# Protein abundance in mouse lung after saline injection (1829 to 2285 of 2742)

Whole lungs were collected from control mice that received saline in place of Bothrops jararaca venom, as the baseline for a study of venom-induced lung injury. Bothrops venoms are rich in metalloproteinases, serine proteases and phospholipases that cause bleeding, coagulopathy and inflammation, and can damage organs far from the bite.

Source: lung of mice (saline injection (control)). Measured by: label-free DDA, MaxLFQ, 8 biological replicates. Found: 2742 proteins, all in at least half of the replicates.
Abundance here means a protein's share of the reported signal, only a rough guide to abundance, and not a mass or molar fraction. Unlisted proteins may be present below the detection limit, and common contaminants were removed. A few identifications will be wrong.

Symbol	Name	Abundance (ppm)	Seen in
Sgpl1	Sphingosine-1-phosphate lyase 1	56	8/8
Fscn1	Fascin	56	8/8
Hdgfl2	Hepatoma-derived growth factor-related protein 2	56	8/8
Ptbp3	Polypyrimidine tract-binding protein 3	56	7/8
Prkar2b	cAMP-dependent protein kinase type II-beta regulatory subunit	56	7/8
Cask	Peripheral plasma membrane protein CASK	56	8/8
Arl6ip1	ADP-ribosylation factor-like protein 6-interacting protein 1	56	5/8
Aldh1b1	Aldehyde dehydrogenase X, mitochondrial	56	8/8
Dtna	Dystrobrevin alpha	56	8/8
Samm50	Sorting and assembly machinery component 50 homolog	55	8/8
Ckap5	Cytoskeleton-associated protein 5	55	8/8
Grhpr	Glyoxylate reductase/hydroxypyruvate reductase	55	6/8
Npepl1	Probable aminopeptidase NPEPL1	55	7/8
Ptpn23	Tyrosine-protein phosphatase non-receptor type 23	55	8/8
Hook3	Protein Hook homolog 3	55	8/8
Prpf3	U4/U6 small nuclear ribonucleoprotein Prp3	55	6/8
Fkbp15	FK506-binding protein 15	55	8/8
Mcu	Calcium uniporter protein, mitochondrial	55	8/8
Gtf2i	General transcription factor II-I	55	7/8
Ppm1b	Protein phosphatase 1B	55	6/8
Rap1gds1	Rap1 GTPase-GDP dissociation stimulator 1	55	7/8
Glrx3	Glutaredoxin-3	55	6/8
Ppp1r8	Nuclear inhibitor of protein phosphatase 1	55	7/8
Irgm1	Immunity-related GTPase family M protein 1	55	6/8
Glyr1	Cytokine-like nuclear factor N-PAC	55	7/8
Nub1	NEDD8 ultimate buster 1	55	8/8
Agfg1	Arf-GAP domain and FG repeat-containing protein 1	55	8/8
Tln2	Talin-2	54	8/8
Nt5c2	Cytosolic purine 5'-nucleotidase	54	8/8
Arhgap17	Rho GTPase-activating protein 17	54	7/8
Me2	NAD-dependent malic enzyme, mitochondrial	54	8/8
Pacs1	Phosphofurin acidic cluster sorting protein 1	54	7/8
Hdhd2	Haloacid dehalogenase-like hydrolase domain-containing protein 2	54	6/8
Aak1	AP2-associated protein kinase 1	54	7/8
Sms	Spermine synthase	54	7/8
Bag3	BAG family molecular chaperone regulator 3	54	8/8
Ccar1	Cell division cycle and apoptosis regulator protein 1	54	8/8
Fech	Ferrochelatase, mitochondrial	54	6/8
Pls1	Plastin-1	54	7/8
Aspn	Asporin	54	7/8
Nmi	N-myc-interactor	54	8/8
Ap3m1	AP-3 complex subunit mu-1	54	8/8
Homer3	Homer protein homolog 3	54	8/8
Ppp1r9b	Neurabin-2	54	8/8
Acin1	Apoptotic chromatin condensation inducer in the nucleus	53	8/8
Mdp1	Magnesium-dependent phosphatase 1	53	7/8
Septin10	Septin-10	53	8/8
Cd82	CD82 antigen	53	7/8
Wasl	Actin nucleation-promoting factor WASL	53	6/8
Ankfy1	Rabankyrin-5	53	8/8
Gcdh	Glutaryl-CoA dehydrogenase, mitochondrial	53	8/8
Psip1	PC4 and SFRS1-interacting protein	53	7/8
Rab27a	Ras-related protein Rab-27A	53	6/8
Bphl	Serine hydrolase BPHL	53	5/8
Nit2	Omega-amidase NIT2	53	7/8
Cox7a2l	Cytochrome c oxidase subunit 7A2-like, mitochondrial	53	7/8
Sptlc1	Serine palmitoyltransferase 1	53	8/8
Hopx	Homeodomain-only protein	53	5/8
Scamp2	Secretory carrier-associated membrane protein 2	53	5/8
Eif3m	Eukaryotic translation initiation factor 3 subunit M	53	7/8
Daam1	Disheveled-associated activator of morphogenesis 1	52	8/8
Arl3	ADP-ribosylation factor-like protein 3	52	6/8
Gatd1	Glutamine amidotransferase-like class 1 domain-containing protein 1	52	7/8
Rmdn2	Regulator of microtubule dynamics protein 2	52	6/8
Pfdn6	Prefoldin subunit 6	52	6/8
Asph	Aspartyl/asparaginyl beta-hydroxylase	52	8/8
Npl	N-acetylneuraminate lyase	52	8/8
Mrc1	Macrophage mannose receptor 1	52	8/8
Preb	Guanine nucleotide-exchange factor SEC12	52	7/8
Tsg101	Tumor susceptibility gene 101 protein	52	8/8
Naa50	N-alpha-acetyltransferase 50	52	7/8
Pgrmc2	Membrane-associated progesterone receptor component 2	52	7/8
Nedd8	Ubiquitin-like protein NEDD8	52	7/8
Dhrs4	Dehydrogenase/reductase SDR family member 4	52	8/8
Strn3	Striatin-3	52	8/8
Slc12a2	Solute carrier family 12 member 2	51	7/8
Ruvbl2	RuvB-like 2	51	7/8
Nfkb1	Nuclear factor NF-kappa-B p105 subunit	51	8/8
Srgap2	SLIT-ROBO Rho GTPase-activating protein 2	51	8/8
Hdac2	Histone deacetylase 2	51	7/8
Cyria	CYFIP-related Rac1 interactor A	51	5/8
Copg2	Coatomer subunit gamma-2	51	8/8
Plod1	Procollagen-lysine,2-oxoglutarate 5-dioxygenase 1	51	7/8
Bag5	BAG family molecular chaperone regulator 5	51	8/8
Pcnp	PEST proteolytic signal-containing nuclear protein	51	6/8
Taok3	Serine/threonine-protein kinase TAO3	51	8/8
Shmt2	Serine hydroxymethyltransferase, mitochondrial	51	7/8
Camk1	Calcium/calmodulin-dependent protein kinase type 1	51	6/8
Mtx2	Metaxin-2	51	7/8
Abca3	Phospholipid-transporting ATPase ABCA3	51	8/8
As3mt	Arsenite methyltransferase	51	7/8
Cdc5l	Cell division cycle 5-like protein	51	8/8
Prkci	Protein kinase C iota type	51	8/8
Ap1m2	AP-1 complex subunit mu-2	51	7/8
Cybb	NADPH oxidase 2	50	6/8
Ank3	Ankyrin-3	50	8/8
Ppm1g	Protein phosphatase 1G	50	8/8
Tek	Angiopoietin-1 receptor	50	6/8
Map2	Microtubule-associated protein 2	50	8/8
Myef2	Myelin expression factor 2	50	8/8
Mccc1	Methylcrotonoyl-CoA carboxylase subunit alpha, mitochondrial	50	6/8
Tcerg1	Transcription elongation regulator 1	50	7/8
Unc45a	Protein unc-45 homolog A	50	8/8
Lap3	Cytosol aminopeptidase	50	8/8
Phf5a	PHD finger-like domain-containing protein 5A	50	4/8
Vbp1	Prefoldin subunit 3	50	7/8
Tmed5	Transmembrane emp24 domain-containing protein 5	50	7/8
Carmil1	F-actin-uncapping protein LRRC16A	50	7/8
Pir	Pirin	50	8/8
Tgfbi	Transforming growth factor-beta-induced protein ig-h3	50	7/8
Rae1	mRNA export factor	49	5/8
Ubl5	Ubiquitin-like protein 5	49	7/8
Scrn2	Secernin-2	49	8/8
Dennd3	DENN domain-containing protein 3	49	8/8
Eea1	Early endosome antigen 1	49	8/8
Smarca2	SWI/SNF-related matrix-associated actin-dependent regulator of chromatin subfamily A member 2	49	8/8
Nrdc	Nardilysin	49	8/8
Cmpk2	UMP-CMP kinase 2, mitochondrial	49	6/8
C8a	Complement component C8 alpha chain	49	8/8
Csad	Cysteine sulfinic acid decarboxylase	49	7/8
Cul1	Cullin-1	49	8/8
Lrpprc	Leucine-rich PPR motif-containing protein, mitochondrial	48	8/8
Cnp	2',3'-cyclic-nucleotide 3'-phosphodiesterase	48	8/8
Bub3	Mitotic checkpoint protein BUB3	48	8/8
Faf2	FAS-associated factor 2	48	8/8
Atp6v1c1	V-type proton ATPase subunit C 1	48	8/8
Ctsa	Lysosomal protective protein	48	5/8
Tfrc	Transferrin receptor protein 1	48	8/8
Trim25	E3 ubiquitin/ISG15 ligase TRIM25	48	8/8
Itgb3	Integrin beta-3	48	7/8
Txndc17	Thioredoxin domain-containing protein 17	48	4/8
Mif	Macrophage migration inhibitory factor	48	4/8
Ik	Protein Red	48	7/8
Got1	Aspartate aminotransferase, cytoplasmic	47	7/8
Arhgap31	Rho GTPase-activating protein 31	47	8/8
Snx27	Sorting nexin-27	47	8/8
Usp4	Ubiquitin carboxyl-terminal hydrolase 4	47	7/8
Clasp1	CLIP-associating protein 1	47	8/8
Rcc2	Protein RCC2	47	6/8
Nploc4	Nuclear protein localization protein 4 homolog	47	8/8
Ctbp2	C-terminal-binding protein 2	47	6/8
Atp1a2	Sodium/potassium-transporting ATPase subunit alpha-2	47	5/8
Hip1r	Huntingtin-interacting protein 1-related protein	47	8/8
Adss1	Adenylosuccinate synthetase isozyme 1	47	8/8
Tes	Testin	47	8/8
Prdx4	Peroxiredoxin-4	47	7/8
Top1	DNA topoisomerase 1	47	8/8
Jcad	Junctional cadherin 5-associated protein	47	8/8
Ube3a	Ubiquitin-protein ligase E3A	47	7/8
Rabgap1	Rab GTPase-activating protein 1	47	7/8
Fcho2	F-BAR domain only protein 2	47	8/8
Exoc2	Exocyst complex component 2	47	8/8
Tcn2	Transcobalamin-2	47	5/8
Gapvd1	GTPase-activating protein and VPS9 domain-containing protein 1	47	7/8
Pgam2	Phosphoglycerate mutase 2	46	5/8
Synj2bp	Synaptojanin-2-binding protein	46	7/8
Sirt2	NAD-dependent protein deacetylase sirtuin-2	46	6/8
Cd34	Hematopoietic progenitor cell antigen CD34	46	6/8
Abhd16a	Phosphatidylserine lipase ABHD16A	46	7/8
Rbp4	Retinol-binding protein 4	46	8/8
Sf3b5	Splicing factor 3B subunit 5	46	6/8
Ncstn	Nicastrin	46	8/8
Itsn1	Intersectin-1	46	8/8
Baz1b	Tyrosine-protein kinase BAZ1B	46	7/8
Wnk1	Serine/threonine-protein kinase WNK1	46	7/8
Dapk2	Death-associated protein kinase 2	46	8/8
Tacc1	Transforming acidic coiled-coil-containing protein 1	46	7/8
Osbpl9	Oxysterol-binding protein-related protein 9	46	8/8
Plcb1	1-phosphatidylinositol 4,5-bisphosphate phosphodiesterase beta-1	46	8/8
Nup155	Nuclear pore complex protein Nup155	46	8/8
Exoc4	Exocyst complex component 4	46	8/8
Fmnl3	Formin-like protein 3	46	7/8
Bag6	Large proline-rich protein BAG6	46	8/8
Ago1	Protein argonaute-1	46	8/8
Fkbp9	Peptidyl-prolyl cis-trans isomerase FKBP9	46	6/8
Tbl2	Transducin beta-like protein 2	45	7/8
Golga3	Golgin subfamily A member 3	45	7/8
Enpp4	Bis(5'-adenosyl)-triphosphatase enpp4	45	7/8
Syne1	Nesprin-1	45	7/8
Tmtc3	Protein O-mannosyl-transferase TMTC3	45	6/8
Golga2	Golgin subfamily A member 2	45	8/8
Pdgfrb	Platelet-derived growth factor receptor beta	45	8/8
Anpep	Aminopeptidase N	45	8/8
Atxn10	Ataxin-10	45	7/8
Rbm25	RNA-binding protein 25	45	7/8
Endod1	Endonuclease domain-containing 1 protein	45	6/8
Luc7l2	Putative RNA-binding protein Luc7-like 2	45	7/8
Patj	InaD-like protein	45	8/8
Palmd	Palmdelphin	45	7/8
Pym1	Partner of Y14 and mago	45	8/8
Cul2	Cullin-2	45	6/8
Stk38	Serine/threonine-protein kinase 38	45	5/8
Stambp	STAM-binding protein	45	6/8
Ppp1cc	Serine/threonine-protein phosphatase PP1-gamma catalytic subunit	45	6/8
Trnt1	CCA tRNA nucleotidyltransferase 1, mitochondrial	45	7/8
Gaa	Lysosomal alpha-glucosidase	44	8/8
Cdc42ep1	Cdc42 effector protein 1	44	6/8
Lnpep	Leucyl-cystinyl aminopeptidase	44	7/8
Timm50	Mitochondrial import inner membrane translocase subunit TIM50	44	5/8
Phpt1	14 kDa phosphohistidine phosphatase	44	6/8
Cox6a2	Cytochrome c oxidase subunit 6A2, mitochondrial	44	5/8
Slmap	Sarcolemmal membrane-associated protein	44	8/8
Ctnnbl1	Beta-catenin-like protein 1	44	8/8
Fxr2	RNA-binding protein FXR2	44	8/8
C5	Complement C5	44	7/8
Nop58	Nucleolar protein 58	44	7/8
Arfgef1	Brefeldin A-inhibited guanine nucleotide-exchange protein 1	44	6/8
S100a16	Protein S100-A16	44	5/8
Fen1	Flap endonuclease 1	44	6/8
Ufd1	Ubiquitin recognition factor in ER-associated degradation protein 1	44	6/8
Psmb8	Proteasome subunit beta type-8	44	4/8
Map7d1	MAP7 domain-containing protein 1	44	8/8
Urod	Uroporphyrinogen decarboxylase	44	5/8
Hnmt	Histamine N-methyltransferase	44	7/8
Usp7	Ubiquitin carboxyl-terminal hydrolase 7	44	8/8
Pon2	Serum paraoxonase/arylesterase 2	44	7/8
Hspa12a	Heat shock 70 kDa protein 12A	44	8/8
Eml4	Echinoderm microtubule-associated protein-like 4	44	8/8
Atp11a	Phospholipid-transporting ATPase IH	43	7/8
Dysf	Dysferlin	43	7/8
Rab11fip1	Rab11 family-interacting protein 1	43	6/8
Sema3c	Semaphorin-3C	43	8/8
Tma7	Translation machinery-associated protein 7	43	6/8
Snx4	Sorting nexin-4	43	6/8
Kif13a	Kinesin-like protein KIF13A	43	8/8
Sntb1	Beta-1-syntrophin	43	8/8
Apip	Methylthioribulose-1-phosphate dehydratase	43	5/8
Cxadr	Coxsackievirus and adenovirus receptor homolog	43	8/8
Pdia5	Protein disulfide-isomerase A5	43	8/8
Pds5a	Sister chromatid cohesion protein PDS5 homolog A	43	8/8
Dhrs7b	Dehydrogenase/reductase SDR family member 7B	43	6/8
Dynlrb1	Dynein light chain roadblock-type 1	43	4/8
Afg3l2	Mitochondrial inner membrane m-AAA protease component AFG3L2	43	8/8
Prmt5	Protein arginine N-methyltransferase 5	43	6/8
Sar1b	Small COPII coat GTPase SAR1B	43	5/8
Drg1	Developmentally-regulated GTP-binding protein 1	43	7/8
Golph3	Golgi phosphoprotein 3	43	7/8
Gbp3	Guanylate-binding protein 3	43	7/8
Srprb	Signal recognition particle receptor subunit beta	42	6/8
Enah	Protein enabled homolog	42	8/8
Txlna	Alpha-taxilin	42	8/8
Kit	Mast/stem cell growth factor receptor Kit	42	8/8
Man2c1	Alpha-mannosidase 2C1	42	7/8
Plekhf2	Pleckstrin homology domain-containing family F member 2	42	5/8
F12	Coagulation factor XII	42	5/8
Pck2	Phosphoenolpyruvate carboxykinase [GTP], mitochondrial	42	8/8
Cdk6	Cyclin-dependent kinase 6	42	5/8
Adgre5	Adhesion G protein-coupled receptor E5	42	7/8
Atxn2l	Ataxin-2-like protein	42	7/8
Parp1	Poly [ADP-ribose] polymerase 1	41	7/8
Ranbp3	Ran-binding protein 3	41	8/8
Cul3	Cullin-3	41	8/8
Poglut1	Protein O-glucosyltransferase 1	41	8/8
Rbm39	RNA-binding protein 39	41	6/8
Itgam	Integrin alpha-M	41	4/8
Ube2h	Ubiquitin-conjugating enzyme E2 H	41	6/8
Umps	Uridine 5'-monophosphate synthase	41	4/8
Ptpn12	Tyrosine-protein phosphatase non-receptor type 12	41	8/8
Ston1	Stonin-1	41	6/8
Gcn1	Stalled ribosome sensor GCN1	41	8/8
Sart3	Spliceosome associated factor 3, U4/U6 recycling protein	41	8/8
Pitrm1	Presequence protease, mitochondrial	41	8/8
Bckdha	2-oxoisovalerate dehydrogenase subunit alpha, mitochondrial	41	7/8
Exoc7	Exocyst complex component 7	41	7/8
Vps4a	Vacuolar protein sorting-associated protein 4A	41	5/8
Gns	N-acetylglucosamine-6-sulfatase	41	5/8
Ptpn1	Tyrosine-protein phosphatase non-receptor type 1	41	7/8
Ccdc22	Coiled-coil domain-containing protein 22	41	7/8
Syk	Tyrosine-protein kinase SYK	41	6/8
Mfge8	Lactadherin	40	7/8
Map1s	Microtubule-associated protein 1S	40	8/8
Aspscr1	Tether containing UBX domain for GLUT4	40	8/8
Fkbp1a	Peptidyl-prolyl cis-trans isomerase FKBP1A	40	7/8
Iws1	Protein IWS1 homolog	40	6/8
Shtn1	Shootin-1	40	6/8
Itpr1	Inositol 1,4,5-trisphosphate-gated calcium channel ITPR1	40	7/8
Pik3r1	Phosphatidylinositol 3-kinase regulatory subunit alpha	40	8/8
Rab22a	Ras-related protein Rab-22A	40	7/8
Fkbp5	Peptidyl-prolyl cis-trans isomerase FKBP5	40	8/8
Cdh11	Cadherin-11	40	7/8
Myh8	Myosin-8	40	4/8
Palm	Paralemmin-1	40	7/8
Cadm1	Cell adhesion molecule 1	39	5/8
Baiap2	BAR/IMD domain-containing adapter protein 2	39	8/8
Abhd11	sn-1-specific diacylglycerol lipase ABHD11	39	7/8
Naa15	N-alpha-acetyltransferase 15, NatA auxiliary subunit	39	7/8
Tomm34	Mitochondrial import receptor subunit TOM34	39	6/8
Stx3	Syntaxin-3	39	7/8
Nop56	Nucleolar protein 56	39	8/8
Tbc1d10a	TBC1 domain family member 10A	39	6/8
Casp3	Caspase-3	39	6/8
Casp6	Caspase-6	39	7/8
Acad10	Acyl-CoA dehydrogenase family member 10	39	6/8
Prpf6	Pre-mRNA-processing factor 6	39	8/8
Cobll1	Cordon-bleu protein-like 1	39	8/8
Metap1	Methionine aminopeptidase 1	39	8/8
Cttnbp2nl	CTTNBP2 N-terminal-like protein	39	8/8
Eif6	Eukaryotic translation initiation factor 6	39	4/8
Akt1	RAC-alpha serine/threonine-protein kinase	39	8/8
Uba6	Ubiquitin-like modifier-activating enzyme 6	39	8/8
Ncln	BOS complex subunit NCLN	39	6/8
Ufl1	E3 UFM1-protein ligase 1	39	8/8
Papss1	Bifunctional 3'-phosphoadenosine 5'-phosphosulfate synthase 1	39	8/8
Snap23	Synaptosomal-associated protein 23	38	7/8
Prcp	Lysosomal Pro-X carboxypeptidase	38	8/8
Serpinf1	Pigment epithelium-derived factor	38	7/8
Diaph2	Protein diaphanous homolog 2	38	8/8
Itgb6	Integrin beta-6	38	6/8
Gnai3	Guanine nucleotide-binding protein G(i) subunit alpha-3	38	7/8
Wdr37	WD repeat-containing protein 37	38	7/8
Yipf6	Protein YIPF6	38	6/8
Myo1g	Unconventional myosin-Ig	38	7/8
Abcb1a	ATP-dependent translocase ABCB1	38	7/8
Selenos	Selenoprotein S	38	4/8
Plgrkt	Plasminogen receptor (KT)	38	6/8
Acbd3	Golgi resident protein GCP60	38	6/8
Srm	Spermidine synthase	38	5/8
Ilkap	Integrin-linked kinase-associated serine/threonine phosphatase 2C	38	7/8
Man2a1	Alpha-mannosidase 2	38	7/8
Plxna1	Plexin-A1	38	7/8
Plcd1	1-phosphatidylinositol 4,5-bisphosphate phosphodiesterase delta-1	38	7/8
Eogt	EGF domain-specific O-linked N-acetylglucosamine transferase	37	8/8
Top3b	DNA topoisomerase 3-beta-1	37	7/8
Pspc1	Paraspeckle component 1	37	6/8
Zc3hav1	Zinc finger CCCH-type antiviral protein 1	37	7/8
Hexb	Beta-hexosaminidase subunit beta	37	6/8
Tax1bp3	Tax1-binding protein 3	37	4/8
Irf3	Interferon regulatory factor 3	37	5/8
Gnb4	Guanine nucleotide-binding protein subunit beta-4	37	4/8
Azgp1	Zinc-alpha-2-glycoprotein	37	7/8
Brd4	Bromodomain-containing protein 4	37	6/8
Snrnp40	U5 small nuclear ribonucleoprotein 40 kDa protein	37	5/8
Lamb2	Laminin subunit beta-2	37	8/8
Sfxn1	Sideroflexin-1	37	5/8
Cpn1	Carboxypeptidase N catalytic chain	37	7/8
Scrib	Protein scribble homolog	37	7/8
Cad	Multifunctional protein CAD	37	8/8
Mybphl	Myosin-binding protein H-like	37	6/8
Casp8	Caspase-8	37	8/8
Mecp2	Methyl-CpG-binding protein 2	37	7/8
Bola2	BolA-like protein 2	37	6/8
Grpel1	GrpE protein homolog 1, mitochondrial	37	7/8
Rac2	Ras-related C3 botulinum toxin substrate 2	36	4/8
Slc29a1	Equilibrative nucleoside transporter 1	36	6/8
Srrm2	Serine/arginine repetitive matrix protein 2	36	8/8
Pycard	Apoptosis-associated speck-like protein containing a CARD	36	5/8
Iigp1	Interferon-inducible GTPase 1	36	8/8
Plcg1	1-phosphatidylinositol 4,5-bisphosphate phosphodiesterase gamma-1	36	8/8
Fmnl1	Formin-like protein 1	36	8/8
Ankrd13a	Ankyrin repeat domain-containing protein 13A	36	8/8
Csnk1a1	Casein kinase I isoform alpha	36	5/8
Arhgef17	Rho guanine nucleotide exchange factor 17	36	8/8
Gys1	Glycogen [starch] synthase, muscle	36	6/8
Tom1	Target of Myb1 membrane trafficking protein	36	7/8
Vps11	Vacuolar protein sorting-associated protein 11 homolog	36	8/8
Gng11	Guanine nucleotide-binding protein G(I)/G(S)/G(O) subunit gamma-11	36	4/8
Map4k4	Mitogen-activated protein kinase kinase kinase kinase 4	36	7/8
Lrrfip1	Leucine-rich repeat flightless-interacting protein 1	36	5/8
Ccdc93	Coiled-coil domain-containing protein 93	36	8/8
Rdh11	Retinol dehydrogenase 11	36	6/8
Fadd	FAS-associated death domain protein	36	4/8
Ddx39a	ATP-dependent RNA helicase DDX39A	35	7/8
Gstt2	Glutathione S-transferase theta-2	35	7/8
Ubxn6	UBX domain-containing protein 6	35	7/8
Ptges2	Prostaglandin E synthase 2	35	8/8
Osbpl8	Oxysterol-binding protein-related protein 8	35	7/8
Ganc	Neutral alpha-glucosidase C	35	5/8
Ampd3	AMP deaminase 3	35	8/8
Atad1	Outer mitochondrial transmembrane helix translocase	35	8/8
Pdgfra	Platelet-derived growth factor receptor alpha	35	4/8
Nek7	Serine/threonine-protein kinase Nek7	35	6/8
Slc16a1	Monocarboxylate transporter 1	35	6/8
Nup98	Nuclear pore complex protein Nup98-Nup96	35	6/8
Mospd2	Motile sperm domain-containing protein 2	35	6/8
Tubg1	Tubulin gamma-1 chain	35	6/8
Ptp4a2	Protein tyrosine phosphatase type IVA 2	35	6/8
Smarce1	SWI/SNF-related matrix-associated actin-dependent regulator of chromatin subfamily E member 1	35	8/8
Gpc4	Glypican-4	35	6/8
Ppp3r1	Calcineurin subunit B type 1	35	4/8
Unc13d	Protein unc-13 homolog D	35	8/8
Exoc3	Exocyst complex component 3	35	5/8
Ptprf	Receptor-type tyrosine-protein phosphatase F	35	8/8
Exoc5	Exocyst complex component 5	35	7/8
Akr1c6	Estradiol 17 beta-dehydrogenase 5	35	5/8
Chordc1	Cysteine and histidine-rich domain-containing protein 1	35	4/8
Skt	Sickle tail protein	35	8/8
Q8C3W1	Uncharacterized protein C1orf198 homolog	35	6/8
Ppp1r18	Phostensin	35	6/8
Psme3	Proteasome activator complex subunit 3	34	6/8
Top2b	DNA topoisomerase 2-beta	34	8/8
Lama3	Laminin subunit alpha-3	34	8/8
Fnbp1	Formin-binding protein 1	34	7/8
Bclaf1	Bcl-2-associated transcription factor 1	34	7/8
Rpia	Ribose-5-phosphate isomerase	34	7/8
Golim4	Golgi integral membrane protein 4	34	7/8
Hspa2	Heat shock-related 70 kDa protein 2	34	6/8
Faf1	FAS-associated factor 1	34	7/8
Rcsd1	CapZ-interacting protein	34	8/8
Ddx42	ATP-dependent RNA helicase DDX42	34	7/8
Pcolce	Procollagen C-endopeptidase enhancer 1	34	6/8
Clip2	CAP-Gly domain-containing linker protein 2	34	8/8
Emc1	ER membrane protein complex subunit 1	34	6/8
Apcs	Serum amyloid P-component	34	4/8
Exoc1	Exocyst complex component 1	34	8/8
Mark2	Serine/threonine-protein kinase MARK2	34	8/8
Ncf2	Neutrophil cytosol factor 2	34	6/8
Atad3a	ATPase family AAA domain-containing protein 3A	34	7/8
Prrc2c	Protein PRRC2C	34	8/8
Nae1	NEDD8-activating enzyme E1 regulatory subunit	34	6/8
Them6	Protein THEM6	34	5/8
Limd1	LIM domain-containing protein 1	34	6/8
Alpl	Alkaline phosphatase, tissue-nonspecific isozyme	33	7/8
Cyp20a1	Cytochrome P450 20A1	33	5/8
Trappc6b	Trafficking protein particle complex subunit 6B	33	5/8
Mecr	Enoyl-[acyl-carrier-protein] reductase, mitochondrial	33	5/8
Ifit3	Interferon-induced protein with tetratricopeptide repeats 3	33	8/8
Myo1e	Unconventional myosin-Ie	33	7/8
Arhgef6	Rho guanine nucleotide exchange factor 6	33	8/8
Stk10	Serine/threonine-protein kinase 10	33	8/8
Dock4	Dedicator of cytokinesis protein 4	33	7/8
Vrk1	Serine/threonine-protein kinase VRK1	33	5/8
Ltbp2	Latent-transforming growth factor beta-binding protein 2	33	7/8
C8g	Complement component C8 gamma chain	33	5/8
Elmo2	Engulfment and cell motility protein 2	33	7/8
Lama2	Laminin subunit alpha-2	33	8/8
Smpdl3a	Cyclic GMP-AMP phosphodiesterase SMPDL3A	33	6/8
Huwe1	E3 ubiquitin-protein ligase HUWE1	33	8/8
Pi4ka	Phosphatidylinositol 4-kinase alpha	33	7/8
Ndufa7	NADH dehydrogenase [ubiquinone] 1 alpha subcomplex subunit 7	33	5/8
Dock1	Dedicator of cytokinesis protein 1	33	8/8
Gripap1	GRIP1-associated protein 1	33	8/8
Cert1	Ceramide transfer protein	33	8/8
Ndufb1	NADH dehydrogenase [ubiquinone] 1 beta subcomplex subunit 1	33	7/8
Fmo3	Flavin-containing monooxygenase 3	32	5/8
Bin2	Bridging integrator 2	32	5/8
Mob4	MOB-like protein phocein	32	6/8
Plscr1	Phospholipid scramblase 1	32	5/8
Ptk2	Focal adhesion kinase 1	32	8/8
Pnkp	Bifunctional polynucleotide phosphatase/kinase	32	8/8
Sun1	SUN domain-containing protein 1	32	8/8
Dnm3	Dynamin-3	32	5/8
Cenpv	Centromere protein V	32	8/8
Snw1	SNW domain-containing protein 1	32	5/8
Nup133	Nuclear pore complex protein Nup133	32	6/8
Lama5	Laminin subunit alpha-5	32	7/8
Rbm14	RNA-binding protein 14	32	8/8
Alg2	Alpha-1,3/1,6-mannosyltransferase ALG2	32	7/8
Usp15	Ubiquitin carboxyl-terminal hydrolase 15	32	8/8
Aacs	Acetoacetyl-CoA synthetase	32	6/8
Itsn2	Intersectin-2	32	7/8
Nrbp1	Nuclear receptor-binding protein	32	7/8
Polr2b	DNA-directed RNA polymerase II subunit RPB2	32	6/8
Smtn	Smoothelin	32	8/8
Snta1	Alpha-1-syntrophin	32	8/8
Reps1	RalBP1-associated Eps domain-containing protein 1	32	7/8
S100a4	Protein S100-A4	31	5/8
Gipc2	PDZ domain-containing protein GIPC2	31	4/8